# Yarrowia lipolytica CLU1 – Note:Similar to CLU1 Clustered mitochondria protein homolog (Yarrowia lipolytica (strain CLIB 122 / E 150))

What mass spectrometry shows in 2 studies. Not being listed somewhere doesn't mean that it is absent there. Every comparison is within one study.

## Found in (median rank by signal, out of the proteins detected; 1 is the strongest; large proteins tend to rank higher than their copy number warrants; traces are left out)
* cultured cells [rank 650 of 4300 (2 studies, 290 to 1000)]

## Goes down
* 29 h vs 8 h [Yarrowia lipolytica W29 cells in a time-course culture]: 1.6x (n=2)
* 50 h vs 8 h [Yarrowia lipolytica W29 cells in a time-course culture]: 2x (n=3)